**Mocs3 Adenylyltransferase and sulfurtransferase MOCS3 in Rattus norvegicus**

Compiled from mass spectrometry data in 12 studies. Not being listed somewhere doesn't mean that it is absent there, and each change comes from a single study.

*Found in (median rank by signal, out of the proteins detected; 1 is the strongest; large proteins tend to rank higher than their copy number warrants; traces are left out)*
  spinal cord	no. 1300 of 6700 (2 studies, 500 to 2000)
  liver	no. 1800 of 4600 (3 studies, 1400 to 3700)
  INS-1E cells	no. 3500 of 10000 (1 study)
  cerebellar white matter	no. 2500 of 4900 (1 study)
  prostate	no. 2200 of 3900 (1 study)
  cerebellum molecular layer	no. 2800 of 5100 (1 study)
  INS-1 cells	no. 2800 of 5000 (1 study)
  neurointermediate lobe of pituitary	no. 3500 of 7400 (2 studies, 3200 to 3700)
  heart	no. 4400 of 6700 (1 study)

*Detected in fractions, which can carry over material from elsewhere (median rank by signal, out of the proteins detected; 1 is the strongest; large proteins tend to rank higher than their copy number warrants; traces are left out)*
  INS-1E cells, cytoplasm	no. 1500 of 6800 (1 study)

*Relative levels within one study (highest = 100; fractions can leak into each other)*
  fractions of INS-1E cells: cytoplasm 100, whole 33, membranes 4, nucleus 4

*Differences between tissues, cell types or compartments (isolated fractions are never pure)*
  cytoplasm vs total lysate, in Rattus norvegicus INS-1E cells: 2.4-fold higher (n=3)
  membrane fraction vs total lysate, in Rattus norvegicus INS-1E cells: 9.7-fold lower (n=3)
  nucleus vs total lysate, in Rattus norvegicus INS-1E cells: 8.6-fold lower (n=3)